ROHU_020146 Proteasome subunit alpha type in Labeo rohita

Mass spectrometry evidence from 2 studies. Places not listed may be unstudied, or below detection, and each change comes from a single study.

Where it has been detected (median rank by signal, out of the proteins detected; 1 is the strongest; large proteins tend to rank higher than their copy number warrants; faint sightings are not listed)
• kidney: #410 of 820 (1 study)
• kidney (Labeo rohita with Edwardsiella tarda): #450 of 660 (1 study)
• intestine: #960 of 2000 (1 study)